## Daphnia magna APZ42_020152, 26S proteasome non-ATPase regulatory subunit 11 [A0A0P5Z6A1]

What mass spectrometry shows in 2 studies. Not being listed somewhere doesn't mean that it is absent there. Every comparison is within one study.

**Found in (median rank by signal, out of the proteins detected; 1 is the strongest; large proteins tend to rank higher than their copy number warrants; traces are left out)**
- gut; #800 of 5000 (1 study)
- whole body; #960 of 4400 (1 study)
- whole organism; #1100 of 2300 (1 study)